# FOLH1 (Uncharacterized protein) in Bos taurus [F1MUP1]

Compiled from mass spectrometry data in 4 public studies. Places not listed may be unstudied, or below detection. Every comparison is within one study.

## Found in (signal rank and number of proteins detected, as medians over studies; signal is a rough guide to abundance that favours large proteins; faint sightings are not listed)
  testis | rank 270 of 4400 (1 study)
  arcuate nucleus | rank 580 of 4300 (1 study)
  cerebral cortex | rank 750 of 1200 (1 study)
  anterior pituitary | rank 1700 of 3800 (1 study)